Ddost – Dolichyl-diphosphooligosaccharide--protein glycosyltransferase 48 kDa subunit in Mesocricetus auratus

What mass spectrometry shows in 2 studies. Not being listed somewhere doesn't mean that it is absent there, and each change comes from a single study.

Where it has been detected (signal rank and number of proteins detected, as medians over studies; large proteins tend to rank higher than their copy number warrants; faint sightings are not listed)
* BHK-21 cells  no. 680 of 7000 (1 study)
* inferior colliculus  no. 1100 of 5000 (1 study)

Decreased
* 4 °C cold exposure vs 37 °C, in hamster BHK-21 fibroblast cells: 1.4× (n=4)